pnp Polyribonucleotide nucleotidyltransferase in Rhizobium favelukesii

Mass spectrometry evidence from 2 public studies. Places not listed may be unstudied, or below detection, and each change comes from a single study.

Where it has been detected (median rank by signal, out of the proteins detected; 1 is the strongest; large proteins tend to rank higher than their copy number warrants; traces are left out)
• cultured cells: no. 86 of 3300 (1 study)

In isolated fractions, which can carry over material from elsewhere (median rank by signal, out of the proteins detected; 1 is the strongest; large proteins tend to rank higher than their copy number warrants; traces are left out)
• cultured cells, cytosol: no. 24 of 1800 (1 study)
• cultured cells, culture medium: no. 150 of 1000 (1 study)
• cultured cells, membranes: no. 420 of 2800 (1 study)